Os08g0156800 protein (Os08g0156800) in Oryza sativa

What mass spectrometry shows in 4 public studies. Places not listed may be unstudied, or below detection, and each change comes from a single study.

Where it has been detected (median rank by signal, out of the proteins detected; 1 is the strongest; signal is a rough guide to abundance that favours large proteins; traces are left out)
- seed [#190 of 6000 (1 study)]
- seedling [#380 of 4200 (1 study)]
- leaf [#1100 of 7700 (2 studies, 630 to 1600)]
- shoot (Oryza sativa with Rhizoctonia solani) [#920 of 4300 (1 study)]
- shoot [#1000 of 4300 (1 study)]

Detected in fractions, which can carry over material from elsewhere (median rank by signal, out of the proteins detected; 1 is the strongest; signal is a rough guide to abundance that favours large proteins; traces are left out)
- shoot, extracellular vesicles [#150 of 3900 (1 study)]
- shoot, extracellular vesicles (Oryza sativa with Rhizoctonia solani) [#450 of 3300 (1 study)]

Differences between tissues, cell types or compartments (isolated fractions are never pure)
- seed vs leaf, in Oryza sativa: 5.1-fold higher (n=3)